Drosophila melanogaster GstE5, Glutathione S transferase E5

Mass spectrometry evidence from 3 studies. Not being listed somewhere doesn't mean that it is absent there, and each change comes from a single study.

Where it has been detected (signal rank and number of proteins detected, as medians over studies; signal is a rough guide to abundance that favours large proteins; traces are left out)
• prepupa [#3000 of 6900 (1 study)]
• testis [#3600 of 5700 (1 study)]

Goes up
• fat body of third instar Drosophila melanogaster larvae; POLγ exonuclease-deficient mtDNA mutator vs tamas wild-type control: 5.6x (n=4)
• whole third instar Drosophila melanogaster larvae; POLγ exonuclease-deficient mtDNA mutator vs tamas wild-type control: 1.8x (n=4)